**Homo sapiens KIF13A Kinesin-like protein KIF13A**

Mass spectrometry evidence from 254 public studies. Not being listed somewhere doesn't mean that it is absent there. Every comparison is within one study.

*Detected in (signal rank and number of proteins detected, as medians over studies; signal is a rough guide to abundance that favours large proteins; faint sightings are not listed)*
- lung microvascular endothelial cells; rank 590 of 4600 (1 study)
- MRC-5 cells; rank 1000 of 5900 (1 study)
- MRC-5 cells (Homo sapiens with Simian adenovirus Y25 with Severe acute respiratory syndrome coronavirus 2); rank 1000 of 5900 (1 study)
- fibroblasts (Homo sapiens with Murine respirovirus); rank 1300 of 7300 (1 study)
- foreskin fibroblasts; rank 1400 of 7200 (1 study)
- HFFF2 cells; rank 1600 of 6700 (1 study)
- myotubes; rank 1400 of 4800 (1 study)
- HT-29 cells; rank 2000 of 9100 (3 studies, 1800 to 4000)
- A549-hACE2 cells; rank 1700 of 6700 (1 study)
- A549-hACE2 cells (Homo sapiens with Severe acute respiratory syndrome coronavirus 2); rank 1700 of 6700 (1 study)
- coronary artery smooth muscle cells; rank 1400 of 4000 (1 study)
- D283 Med cells; rank 2100 of 9600 (1 study)
- urothelial cells; rank 1900 of 7500 (1 study)
- head and neck squamous cell carcinoma tumor; rank 2200 of 9200 (1 study)
- iPSC-derived macrophages; rank 2200 of 9100 (1 study)
- blood outgrowth endothelial cells; rank 2100 of 8300 (1 study)
- urothelial cells (Homo sapiens with BK polyomavirus); rank 2000 of 7500 (1 study)
- valve interstitial cells; rank 2000 of 7600 (1 study)
- synovial membrane; rank 2000 of 7000 (1 study)
- Hs 578T cells; rank 1900 of 5600 (2 studies, 1100 to 2700)
- mesangial cells; rank 2200 of 6800 (1 study)
- cardiac endothelial cells; rank 2400 of 8400 (1 study)
- gingival fibroblasts (Homo sapiens with Human alphaherpesvirus 1); rank 2000 of 5200 (1 study)
- ARPE-19 cells; rank 2200 of 6600 (2 studies, 1200 to 3300)
- metastatic pancreatic ductal adenocarcinoma tumor; rank 2300 of 7000 (1 study)
- right atrium; rank 2000 of 5200 (2 studies, 1700 to 2300)
- liver endothelial cells; rank 2600 of 8400 (1 study)
- skeletal muscle; rank 2000 of 5100 (1 study)
- lung endothelial cells; rank 2700 of 8500 (1 study)
- kidney endothelial cells; rank 2700 of 8500 (1 study)
- mesenchymal stem cells; rank 2400 of 6900 (2 studies, 1600 to 3200)
- iPSC-derived cardioids; rank 2000 of 4600 (1 study)
- SCaBER cells; rank 2200 of 5400 (1 study)
- mitral valve; rank 1600 of 3000 (1 study)
- BJ fibroblasts; rank 1500 of 2500 (1 study)
- SCC13 cells; rank 2000 of 4400 (1 study)
- heart left ventricle; rank 2200 of 5500 (3 studies, 1700 to 3300)
- aortic endothelial cells; rank 2800 of 8600 (1 study)
- BT-549 cells; rank 2600 of 7000 (3 studies, 2300 to 2700)
- skin fibroblasts; rank 2300 of 5700 (3 studies, 1900 to 2500)
- LS180 cells; rank 3200 of 11000 (1 study)
- HFFF-TERT fibroblasts (Homo sapiens with Human betaherpesvirus 5); rank 2600 of 7000 (2 studies, 2100 to 3200)
- HFFF-TERT fibroblasts; rank 2600 of 6900 (2 studies, 1900 to 3300)
- cardiac organoids; rank 2300 of 5200 (2 studies, 2200 to 2400)
- osteoblasts; rank 2700 of 7100 (1 study)
- fibroblasts; rank 2700 of 7500 (2 studies, 1300 to 4200)
- A549-ACE2 cells (Homo sapiens with Severe acute respiratory syndrome coronavirus 2); rank 2500 of 6300 (1 study)
- HUVEC; rank 3000 of 8900 (2 studies, 2300 to 3700)
- brain endothelial cells; rank 2900 of 8500 (1 study)
- LM2 cells; rank 2700 of 7400 (1 study)
- HFFF-TERT fibroblasts (Homo sapiens with Vaccinia virus); rank 2700 of 6900 (2 studies, 1900 to 3500)
- keratinocytes; rank 2100 of 4100 (2 studies, 1900 to 2200)
- cervical squamous cell carcinoma cells; rank 2600 of 6300 (1 study)
- left atrium; rank 2400 of 5300 (1 study)
- BT-474 cells; rank 2600 of 6100 (3 studies, 2200 to 4100)
- pancreatic cancer cells; rank 2600 of 6300 (1 study)
- HFFF2 cells (Homo sapiens with Human betaherpesvirus 5); rank 2700 of 6800 (1 study)
- A549-ACE2 cells; rank 2600 of 6300 (1 study)
- retinal pigment epithelium; rank 2900 of 7100 (1 study)
- MelJuSo cells; rank 2800 of 6700 (1 study)
- heart; rank 2300 of 4200 (1 study)
- placenta barrier model; rank 3000 of 7000 (1 study)
- A549 cells (Homo sapiens with Simian adenovirus Y25 with Severe acute respiratory syndrome coronavirus 2); rank 2900 of 6400 (1 study)
- SEM cells; rank 3200 of 8100 (1 study)
- osteosarcoma cells; rank 3100 of 7100 (1 study)
- neutrophils; rank 2000 of 3000 (1 study)
- OECM-1 cells; rank 3000 of 6700 (1 study)
- MDA-MB-231 cells; rank 3100 of 7300 (8 studies, middle half 1600 to 4700)
- bone marrow mesenchymal stem cells; rank 3100 of 7100 (1 study)
- stem cell-derived cardiomyocyte aggregates; rank 2300 of 4000 (1 study)
- iPSC-derived retinal pigment epithelium; rank 3200 of 7600 (1 study)
- embryoid bodies; rank 3200 of 7200 (1 study)
- MCF7 cells; rank 3100 of 6900 (5 studies, 1300 to 5100)
- kidney tubular epithelial cells; rank 3600 of 9200 (1 study)
- bone marrow stromal stem cells; rank 2300 of 3700 (1 study)
- bronchoalveolar lavage fluid; rank 2600 of 4600 (1 study)
- hTERT RPE-1 cells; rank 3300 of 7800 (2 studies, 1900 to 4800)
- T47D cells; rank 2900 of 5800 (2 studies, 2800 to 3000)
- brain organoids (Homo sapiens with Oropouche virus); rank 2800 of 5200 (1 study)
- mammary xenograft tumor (Homo sapiens with Mus musculus); rank 3500 of 8100 (1 study)
- Tig120 fibroblasts; rank 2300 of 3500 (1 study)
- iPSC-derived cardiomyocytes; rank 3000 of 6000 (3 studies, 1300 to 3100)
- 1321N1 cells; rank 4000 of 11000 (1 study)
- synovial fibroblasts; rank 3000 of 6000 (1 study)
- left ventricle; rank 3000 of 6100 (2 studies, 2400 to 3700)
- iPSC-derived astrocytes (Homo sapiens with JC polyomavirus); rank 3400 of 7600 (1 study)
- skin; rank 2500 of 4200 (2 studies, 1700 to 3400)
- myocardium; rank 3100 of 6000 (1 study)
- blood neutrophils; rank 2600 of 4200 (4 studies, 1700 to 2700)
- cultured adipocytes; rank 3100 of 6000 (1 study)
- HaCaT cells; rank 3700 of 8400 (3 studies, 3700 to 5000)
- bronchial epithelial cells; rank 3000 of 5500 (1 study)
- SK-MEL-28 cells; rank 4300 of 11000 (1 study)
- HT-1080 cells; rank 3800 of 8500 (2 studies, 1900 to 5700)
- 1BR3-hTERT cells; rank 3600 of 7400 (1 study)
- MDA-MB-468 cells; rank 3900 of 8800 (2 studies, 3200 to 4700)
- LX-2 cells; rank 3600 of 7300 (2 studies, 3500 to 3600)
- glioblastoma cells; rank 3600 of 7200 (3 studies, 2200 to 5200)
- TIG-3 cells; rank 3400 of 6700 (1 study)
- bronchial epithelial cells (Homo sapiens with Severe acute respiratory syndrome-related coronavirus); rank 3100 of 5400 (1 study)
- brain microvascular endothelial cells; rank 3400 of 6300 (2 studies, 3100 to 3700)
- HEK293T cells; rank 3800 of 7800 (6 studies, 3000 to 5100)
- RKO cells; rank 3600 of 7000 (1 study)
- cerebral organoids; rank 3700 of 7300 (2 studies, 3600 to 3900)
- K029A cells; rank 3500 of 6600 (1 study)
- organotypic epidermis; rank 3600 of 6700 (1 study)
- pancreatic neuroendocrine neoplasm; rank 3600 of 7000 (1 study)
- GSC456 glioblastoma stem cells; rank 3700 of 7000 (1 study)
- U251 cells; rank 3200 of 5400 (1 study)
- MD55A3 cells; rank 3900 of 7700 (1 study)
- giant cell tumor of bone cells; rank 3700 of 7000 (1 study)
- renal proximal tubular epithelial cells; rank 3900 of 7500 (1 study)
- breast tumor; rank 3100 of 4900 (1 study)
- Huh7 cells; rank 4700 of 11000 (1 study)
- LM3 cells; rank 3300 of 5300 (1 study)
- BJ-5ta cells; rank 3600 of 6400 (1 study)
- HepG2 cells; rank 4100 of 8200 (5 studies, 2600 to 5600)
- lung; rank 4500 of 9800 (2 studies, 4300 to 4700)
- cancer-associated fibroblasts; rank 3700 of 6700 (2 studies)
- bronchial epithelial cells (Homo sapiens with Severe acute respiratory syndrome coronavirus 2); rank 3300 of 5400 (1 study)
- embryonic stem cells; rank 4400 of 9300 (2 studies, 3700 to 5200)
- renal proximal tubular epithelial cells (Homo sapiens with BK polyomavirus); rank 4000 of 7500 (1 study)
- N/TERT-1 keratinocytes; rank 3800 of 6900 (1 study)
- melanoma; rank 4000 of 7400 (2 studies, 3700 to 4200)
- SNU-423 cells; rank 3800 of 6600 (1 study)
- HFFF-TERT fibroblasts (Homo sapiens with human cytomegalovirus); rank 3500 of 5800 (1 study)
- dermal fibroblasts; rank 3600 of 5800 (6 studies, 2400 to 4300)
- pancreas; rank 3700 of 6200 (1 study)
- Hep3B2.1-7 cells; rank 3800 of 6600 (1 study)
- K562 cells; rank 4100 of 7500 (7 studies, 3700 to 5100)
- breast; rank 4000 of 7300 (1 study)
- KBM-7 cells; rank 4100 of 7500 (1 study)
- PANC-1 cells; rank 4200 of 7800 (3 studies, 3700 to 5200)
- interventricular septum; rank 3500 of 5400 (1 study)
- bone marrow mesenchymal stromal cells; rank 3700 of 5800 (1 study)
- BT-20 cells; rank 4300 of 8100 (1 study)
- 22Rv1 cells; rank 3400 of 5100 (1 study)
- HaCaT cells (Homo sapiens with Human alphaherpesvirus 1); rank 3700 of 5800 (1 study)
- cultured cancer cells; rank 4400 of 8300 (1 study)
- HMC3 cells; rank 4400 of 8200 (1 study)
- pancreatic islets; rank 4100 of 6900 (1 study)
- sperm; rank 3500 of 5000 (1 study)
- endothelial colony forming cells; rank 4500 of 8300 (1 study)
- MFM223 and MDA-MB-231 cells; rank 4100 of 6900 (1 study)
- pericytes (Homo sapiens with Severe acute respiratory syndrome coronavirus 2); rank 4000 of 6500 (1 study)
- SK-MEL-147 cells; rank 4400 of 8000 (1 study)
- intestinal epithelial cell monolayers; rank 3700 of 5500 (1 study)
- DAOY cells; rank 4200 of 7000 (1 study)
- SaOS-2 cells; rank 4200 of 7000 (1 study)
- pericytes (Homo sapiens with Human immunodeficiency virus 1 with Severe acute respiratory syndrome coronavirus 2); rank 4000 of 6500 (1 study)
- ovarian tumor; rank 4500 of 8100 (2 studies, 4200 to 4900)
- articular chondrocytes; rank 4300 of 7200 (1 study)
- pericytes; rank 4100 of 6500 (1 study)
- A549 cells; rank 4300 of 7300 (13 studies, middle half 4000 to 5100)
- kidney; rank 4000 of 6400 (1 study)
- fibroblasts (Homo sapiens with human cytomegalovirus); rank 4200 of 6600 (1 study)
- thoracic aorta; rank 4200 of 6800 (1 study)
- SW1990 cells; rank 4300 of 7000 (1 study)
- GAMG cells; rank 4300 of 7000 (2 studies, 3900 to 4700)
- pancreatic tumor; rank 4700 of 8200 (2 studies, 4500 to 4900)
- DLD-1 cells; rank 4700 of 8100 (2 studies, 4400 to 5000)
- SW1463 cells; rank 4900 of 8600 (1 study)
- midbrain organoids; rank 4200 of 6300 (1 study)
- A549 cells (Homo sapiens with Influenza A virus); rank 4900 of 8800 (2 studies, 3600 to 6200)
- NALM-6 cells; rank 4800 of 8100 (1 study)
- NCI-H1975 cells; rank 4700 of 7900 (1 study)
- skin tumor; rank 4300 of 6500 (1 study)
- iPSC-derived astrocytes; rank 4400 of 6800 (2 studies, 4000 to 4700)
- hepatic stellate cells; rank 4300 of 6400 (1 study)
- SH-SY5Y cells; rank 5100 of 9000 (6 studies, 3800 to 5700)
- kidney tubulointerstitium; rank 4400 of 6800 (1 study)
- cultured breast cell line; rank 4500 of 6900 (1 study)
- CD34+ hematopoietic stem/progenitor cells; rank 4500 of 7000 (1 study)
- MEL202 R625G-DEG cells; rank 4900 of 7900 (1 study)
- enteroids; rank 4400 of 6300 (1 study)
- MIA PaCa-2 cells; rank 5100 of 8600 (1 study)
- patient-derived tumoroids; rank 4500 of 6600 (1 study)
- Mast97 cells; rank 5200 of 8700 (1 study)
- H460 cells; rank 4500 of 6500 (1 study)
- iPSC-derived neuronal cells; rank 4900 of 7600 (1 study)
- Jurkat cells; rank 5000 of 8000 (2 studies, 4700 to 5400)
- U-87 MG cells; rank 5200 of 7900 (2 studies, 4600 to 5700)
- BLM cells; rank 5100 of 7700 (1 study)
- induced pluripotent stem cells; rank 5200 of 7800 (3 studies, 3200 to 6600)
- MCF7 and T47D cells; rank 5100 of 7400 (1 study)
- induced neurons; rank 5200 of 7600 (3 studies, 2900 to 6800)
- KCNR cells; rank 5600 of 8700 (1 study)
- colon organoids; rank 5200 of 7400 (1 study)
- PSN1 cells; rank 5800 of 8900 (1 study)
- NCI-H2030 cells; rank 5500 of 7900 (1 study)
- MAST109 cells; rank 5800 of 8700 (1 study)
- COR-L24 cells; rank 5800 of 8500 (1 study)
- prefrontal cortex; rank 5900 of 8500 (1 study)
- PC-3 cells; rank 6100 of 9000 (1 study)
- colorectal tumor; rank 6800 of 10000 (1 study)

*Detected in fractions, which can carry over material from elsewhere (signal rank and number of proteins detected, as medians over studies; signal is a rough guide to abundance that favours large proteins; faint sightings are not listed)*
- fibroblasts, cytosol; rank 1400 of 6100 (1 study)
- fibroblasts, cytosol (Homo sapiens with Murine respirovirus); rank 1400 of 5900 (1 study)

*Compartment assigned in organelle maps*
- cytosol; NCI-H2009 cells, HEK293 cells, A549 cells
- cytosol, including cytoskeleton; MCF7 cells

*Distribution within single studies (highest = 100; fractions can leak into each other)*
- biliary tract cancer cell lines 100, pleura cancer cell lines 95, thyroid cancer cells 71, central nervous system cancer cell lines 71, down to endometrium cancer cell lines 42
- BT-549 cells 100, MDA-MB-231 cells 96, MDA-MB-468 cells 81, MDA-MB-453 cells 76, down to HCC1599 cells 54
- foreskin fibroblasts 100, embryoid bodies 35, induced pluripotent stem cells 34
- HT-29 cells 100, induced pluripotent stem cells 57, RKO cells 40
- foreskin fibroblasts 100, embryoid bodies 61, embryonic stem cells 55
- foreskin fibroblasts 100, embryoid bodies 62, embryonic stem cells 52
- MHH-CALL-3 cells 100, COG-LL-319h cells 88, Kasumi-2 cells 88, SUP-B15 cells 80, down to CCRF-HSB-2 cells 14
- RPE1 cells 100, U2OS cells 37, HCT116 cells 36, HEK293T cells 33
- fractions of MDA-MB-231 cells: large extracellular vesicles 100, small extracellular vesicles 41, blebbisomes 23, motile vesicles 19

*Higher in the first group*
- human A549 cells | NS1 G184R vs NS1 G184 virus (dsRNA-binding mutant, F103/M106 background) | 1.6x (n=6)
- cultured human cells (FamB set) | Torin plus ATR inhibitor vs Torin alone | 1.3x (n=4)
- human HEK293T cells | chronic heat stress 39 °C for 4 days vs 37 °C, Hsp90α knockout | 1.6x (n=3)
- H9 human embryonic stem cells differentiating into induced neurons by NGN2 induction | day 6 vs day 0 of neuronal differentiation | 1.3x (n=2)
- H9 human embryonic stem cells differentiating into induced neurons by NGN2 induction | day 8 vs day 0 of neuronal differentiation | 1.3x (n=2)
- H9 human embryonic stem cells differentiating into induced neurons by NGN2 induction | day 10 vs day 0 of neuronal differentiation | 1.5x (n=2)
- H9 human embryonic stem cells differentiating into induced neurons by NGN2 induction | day 12 vs day 0 of neuronal differentiation | 1.5x (n=2)
- human iPSC-derived cardiomyocytes | day 60 vs day 5 of maturation, wild type | 5.3x (n=3)
- human iPSC-derived cardiomyocytes | day 60 vs day 5 of maturation, cTnC D65A mutant | 9x (n=3)
- human induced pluripotent stem cells differentiated into keratinocytes in culture | day 17 of differentiation vs day 0 | 2.6x (n=5)
- human KOLF2.1J iPSCs differentiated into neurons in culture | day 3 of neuronal differentiation vs undifferentiated iPSCs | 2.1x (n=5)
- immortalized human KM155C25 skeletal muscle satellite cells | differentiation day 2 (48 h) vs proliferating myoblasts (day -1) | 1.3x (n=3)
- immortalized human KM155C25 skeletal muscle satellite cells | differentiation day 3 (72 h) vs proliferating myoblasts (day -1) | 1.4x (n=3)
- immortalized human KM155C25 skeletal muscle satellite cells | differentiation day 4 (96 h) vs proliferating myoblasts (day -1) | 1.5x (n=3)
- liver tissue from patients with hepatocellular carcinoma | hepatocellular carcinoma tumor vs adjacent non-tumor tissue | 2.1x (n=124)
- human MCF7 breast cancer cells | long-term estrogen-deprived (LTED) cells in their own estrogen-free medium vs parental cells in normal medium | 1.5x (n=3)
- human MCF7 breast cancer cells | long-term estrogen deprivation vs parental regular medium | 2x (n=3)
- pancreatic cells differentiated in vitro from human embryonic stem cell line HUES8 | day 59 duct-like organoids vs day 13 pancreatic progenitors | 1.9x (n=3)

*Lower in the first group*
- human 22Rv1 prostate cancer cells vs human RWPE-1 benign prostate epithelial cells | 22Rv1 prostate cancer cells vs benign RWPE-1 cells, both in MEM | 2.4x (n=3)
- adrenal gland tissue from children | adrenocortical tumour vs normal adrenal tissue | 1.7x (n=32)
- brain microvessels isolated from post-mortem human cortex | development group (neonates and infants) vs children and adults | 2.2x (n=10)
- human HEK293 wild-type cells | hypoxia (1% O2, 1 week) vs normoxia (21% O2) | 1.6x (n=3)
- human induced pluripotent stem cells 201B7 vs human dermal fibroblasts HDF1388 in culture | iPSC 201B7 vs parental dermal fibroblasts | 2.8x (n=3)
- infrarenal abdominal aorta tissue from human adults | aneurysm tissue without thrombus vs control aorta | 2.1x (n=5)
- human KOLF2.1J iPSCs differentiated into neurons in culture | day 14 of neuronal differentiation vs undifferentiated iPSCs | 1.7x (n=5)
- human KOLF2.1J iPSCs differentiated into neurons in culture | day 28 of neuronal differentiation vs undifferentiated iPSCs | 1.8x (n=5)
- human Ff-I01 iPSCs differentiated into hepatocyte-like cells in 2D culture | day 7 of differentiation vs day 0 iPSCs | 2x (n=3)
- human K029A melanoma cells | chronic BRAF-inhibitor resistant vs parental, both DMSO-treated | 2x (n=3)
- human K562 chronic myeloid leukemia cells and their imatinib-resistant derivative ImR | imatinib-resistant ImR vs parental K562, both drug-free | 1.9x (n=4)
- human KASUMI-10 acute lymphoblastic leukemia cells | triciribine (24 h) vs DMSO (24 h) | 1.3x (n=4)
- human LNCaP prostate cancer cells vs human RWPE-1 benign prostate epithelial cells | LNCaP prostate cancer cells vs benign RWPE-1 cells, both in MEM | 3.3x (n=3)
- human PaTu-8988T pancreatic cancer cells | 5 uM brequinar (24 h) vs DMSO | 1.3x (n=3)
- human PC3 prostate cancer cells vs human RWPE-1 benign prostate epithelial cells | PC3 prostate cancer cells vs benign RWPE-1 cells, both in MEM | 1.6x (n=3)
- full-thickness skin biopsies from leg wounds of healthy older adults | 7 days after wounding vs 1 day after wounding | 1.4x (n=14)

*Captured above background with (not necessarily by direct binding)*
- streptavidin pull-downs from human HEK293T (Flp-In T-REx 293) cells with tetracycline-induced expression of the biotin ligase BirA*, grown with biotin | PSMA4-BirA* pull-down vs BirA* alone | 2.5x (n=4)
- streptavidin pull-downs of biotinylated proteins from human MRC-5/hTERT lung fibroblasts expressing TurboID fusions | STAT1-TurboID vs TurboID-GFP, no IFN-α2 | 2.8x (n=3)
- streptavidin pull-downs of biotinylated proteins from human MRC-5/hTERT lung fibroblasts expressing TurboID fusions | STAT1-TurboID vs TurboID-GFP, both with IFN-α2 for 20 min | 2.7x (n=3)
- streptavidin pull-downs of biotinylated proteins from human MRC-5/hTERT lung fibroblasts expressing TurboID fusions | TYK2-TurboID vs TurboID-GFP-NES, both with IFN-α2 for 20 min | 3.4x (n=3)
- streptavidin pull-downs of biotinylated proteins from human MRC-5/hTERT lung fibroblasts expressing TurboID fusions | TYK2-TurboID vs TurboID-GFP-NES, both with IFN-α2 for 120 min | 4.1x (n=3)

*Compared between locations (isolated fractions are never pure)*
- Homo sapiens | fibroblasts vs iPSCs | 2.9x higher (n=3)
- Homo sapiens | foreskin fibroblasts vs H9 embryonic stem cells | 1.8x higher (n=3)
- Homo sapiens | foreskin fibroblasts vs HS980 embryonic stem cells | 1.9x higher (n=3)
- Homo sapiens foreskin fibroblasts | nuclear vs cytoplasmic fraction, mock-infected | 1.7x lower (n=3)
- Homo sapiens | HT-29 cells vs iPSCs | 1.8x higher (n=3)
- human neural stem cells | nucleus vs cytosol | 1.6x lower (n=4)
- Homo sapiens | RKO cells vs iPSCs | 1.4x lower (n=3)
- Homo sapiens | fibroblast-like synoviocytes vs mesenchymal stromal cells | 2x higher (n=5)

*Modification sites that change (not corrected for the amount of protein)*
- S1287 phosphorylation (Q9H1H9): human 59M ovarian cancer cells | CT45 siRNA vs control siRNA, untreated | 1.6x lower (n=4)
- S1287 phosphorylation (Q9H1H9): human 59M ovarian cancer cells | CT45 siRNA vs control siRNA, carboplatin | 2.7x lower (n=4)
- S1287 phosphorylation (Q9H1H9): human D425 medulloblastoma cells | Prostetin (250 nM, 1 h) vs DMSO, both stimulated with bFGF | 1.4x lower (n=3)
- S1287 phosphorylation (Q9H1H9): human HaCaT cells | 10% serum (10 min) vs untreated | 1.5x higher (n=4)
- S1287 phosphorylation (Q9H1H9): human MIA PaCa-2 pancreatic cancer cells | MRTX1257 (24 h) vs DMSO | 1.6x higher (n=4)
- S1287 phosphorylation (Q9H1H9): human U251 glioblastoma cells | 10 µM ALGERNON (72 h) vs untreated | 1.5x lower (n=4)
- S1454 phosphorylation (Q9H1H9): human HaCaT cells | 10% serum (10 min) vs untreated | 2.2x lower (n=4)
- S1454 phosphorylation (Q9H1H9): human ML-1 cells | 10% serum (10 min) vs untreated | 4.8x lower (n=4)
- S1529 phosphorylation (Q9H1H9): human RPE1 epithelial cells | DYRK1B-SFB overexpression (doxycycline, 36 h) vs DYRK1B control line | 1.8x higher (n=2)
- S1529 phosphorylation (Q9H1H9): human RPE-1 retinal pigment epithelial cells | DYRK1A(WT)-SFB overexpression vs parental | 1.8x lower (n=4)
- S1529 phosphorylation (Q9H1H9): human RPE-1 retinal pigment epithelial cells | kinase-dead DYRK1A(K188R)-SFB vs wild-type DYRK1A-SFB overexpression | 2.3x higher (n=4)
- S1529 phosphorylation (Q9H1H9): human pluripotent stem cells differentiating into cerebral organoids | 4 days vs 0 min of differentiation | 2.2x lower (n=4)
- S1679 phosphorylation (Q9H1H9): human ML-1 cells | 10% serum (10 min) vs untreated | 5.2x lower (n=4)
- S1698 phosphorylation (Q9H1H9): human cardiac myocytes (HCM) in culture | 10% serum (10 min) vs untreated | 1.9x lower (n=4)
- S1698 phosphorylation (Q9H1H9): human NCI-H358 lung cancer cells | MRTX1257 (24 h) vs DMSO | 1.4x higher (n=4)
- S1698 phosphorylation (Q9H1H9): human NCI-H358 lung cancer cells | MRTX1257 (72 h) vs DMSO | 1.3x higher (n=4)
- S1698 phosphorylation (Q9H1H9): human MCF7 breast cancer cells | long-term oestrogen deprivation (LTED) vs estradiol-supplemented wild type | 3x lower (n=3)
- S1698 phosphorylation (Q9H1H9): differentiated human SGBS adipocytes at day 12 | 2 µM rosiglitazone vs solvent control | 2x higher (n=4)
- S1698 phosphorylation (Q9H1H9): human U251 glioblastoma cells | 10 µM ALGERNON (72 h) vs untreated | 1.5x lower (n=4)
- S636 phosphorylation (Q9H1H9): human cardiac myocytes (HCM) in culture | 10% serum (10 min) vs untreated | 1.7x higher (n=4)